# PP_3230 Phosphoribosyl transferase domain protein, Pseudomonas putida

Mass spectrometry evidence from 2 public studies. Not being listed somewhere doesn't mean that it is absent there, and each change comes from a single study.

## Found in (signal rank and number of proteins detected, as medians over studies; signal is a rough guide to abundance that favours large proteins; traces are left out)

- cultured cells [rank 1400 of 3700 (1 study)]

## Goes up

- 24 h vs 8 h in deepwell plates, in Pseudomonas putida KT2440 engineered strain 2595: 5.7x (n=3)
- 48 h vs 8 h in deepwell plates, in Pseudomonas putida KT2440 engineered strain 2595: 3x (n=3)
- 24 h vs 8 h in tubes, in Pseudomonas putida KT2440 engineered strain 2595: 15x (n=3)
- 48 h vs 8 h in tubes, in Pseudomonas putida KT2440 engineered strain 2595: 26x (n=3)

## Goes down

- 50 uM PQQ vs DMSO, start-phase culture, in Pseudomonas putida KT2440 cells: 2.4x (n=4)